== Os09g0327400 (glucose-6-phosphate 1-epimerase) in Oryza sativa ==

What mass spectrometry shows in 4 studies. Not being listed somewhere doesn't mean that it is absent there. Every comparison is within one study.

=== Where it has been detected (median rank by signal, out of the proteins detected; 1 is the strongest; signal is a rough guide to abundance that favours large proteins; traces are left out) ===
seedling	no. 850 of 4200 (1 study)
leaf	no. 1200 of 3700 (2 studies, 380 to 2000)
shoot	no. 1400 of 4300 (1 study)
shoot (Oryza sativa with Rhizoctonia solani)	no. 1400 of 4300 (1 study)